Oryza sativa LOC_Os03g15870, Large ribosomal subunit protein uL4c

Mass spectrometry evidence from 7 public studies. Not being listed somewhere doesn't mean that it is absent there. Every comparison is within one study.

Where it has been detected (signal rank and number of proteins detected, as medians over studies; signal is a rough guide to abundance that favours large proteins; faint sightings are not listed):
* leaf | #600 of 2900 (5 studies, 310 to 980)
* shoot | #1100 of 4300 (1 study)
* shoot (Oryza sativa with Rhizoctonia solani) | #1200 of 4300 (1 study)
* leaf (Oryza sativa with Magnaporthe oryzae) | #910 of 2300 (1 study)
* seedling | #1300 of 4200 (1 study)

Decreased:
* Schizotetranychus oryzae infestation vs control — leaves of greenhouse-grown Oryza sativa cv. Nipponbare plants — 1.8× (n=3)